**Macaca fascicularis Oxidation resistance 1 (OXR1) [A0A2K5W8Q1]**

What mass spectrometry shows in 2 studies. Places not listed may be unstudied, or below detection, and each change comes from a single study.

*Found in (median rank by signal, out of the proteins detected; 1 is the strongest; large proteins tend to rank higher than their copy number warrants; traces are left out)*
• cerebral cortex	rank 150 of 5300 (1 study)
• spinal cord	rank 400 of 5200 (1 study)

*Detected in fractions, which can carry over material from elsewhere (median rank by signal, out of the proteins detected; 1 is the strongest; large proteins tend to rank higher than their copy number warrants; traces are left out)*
• cerebral cortex, synaptosomes	rank 430 of 7900 (1 study)